PROCR – Protein C receptor, Equus caballus

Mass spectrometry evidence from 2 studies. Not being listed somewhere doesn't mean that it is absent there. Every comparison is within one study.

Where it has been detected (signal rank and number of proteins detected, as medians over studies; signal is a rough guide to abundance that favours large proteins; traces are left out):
  superficial digital flexor tendon — #350 of 4600 (1 study)
  common digital extensor tendon — #480 of 3800 (1 study)
  deep digital flexor tendon — #500 of 3900 (1 study)
  right atrium — #1800 of 3000 (1 study)

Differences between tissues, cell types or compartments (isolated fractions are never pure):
  superficial digital flexor tendon vs common digital extensor tendon, in Equus caballus: 1.5x higher (n=19)